== ugt2a1 – glucuronosyltransferase in Danio rerio ==

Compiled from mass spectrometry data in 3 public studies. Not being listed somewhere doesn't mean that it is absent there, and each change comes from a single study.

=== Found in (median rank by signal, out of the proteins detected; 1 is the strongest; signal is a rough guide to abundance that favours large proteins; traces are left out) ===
liver — rank 430 of 5200 (1 study)
gastrointestinal tract — rank 290 of 1700 (1 study)
gut — rank 340 of 480 (1 study)